**SAUSA300_0298 (TIGR01741 family protein), Staphylococcus aureus**

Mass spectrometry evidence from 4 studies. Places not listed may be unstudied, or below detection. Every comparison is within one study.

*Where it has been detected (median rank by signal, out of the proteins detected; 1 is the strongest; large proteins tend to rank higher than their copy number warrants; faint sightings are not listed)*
- cultured cells — no. 980 of 1700 (4 studies, 570 to 1400)

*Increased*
- growth in milk vs growth on bovine serum — Staphylococcus aureus JE2 (MRSA) cultures grown on agar — 2.7x (n=5)

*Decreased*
- 6 µM L15 (5 h) vs DMSO — Staphylococcus aureus USA300 Lac (JE2) cells — 2.5x (n=4)
- growth on bovine serum vs growth on BHI — Staphylococcus aureus JE2 (MRSA) cultures grown on agar — 1.8x (n=5)